## Ubiquitin-like domain-containing protein (A0A2I2UE49) in Felis catus

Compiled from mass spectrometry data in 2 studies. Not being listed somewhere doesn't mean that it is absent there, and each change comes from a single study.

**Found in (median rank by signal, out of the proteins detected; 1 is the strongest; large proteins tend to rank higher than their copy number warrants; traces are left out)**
• skeletal muscle [rank 230 of 2100 (1 study)]
• adipose tissue [rank 100 of 350 (1 study)]
• connective tissue [rank 320 of 1800 (1 study)]
• blood serum [rank 520 of 1600 (1 study)]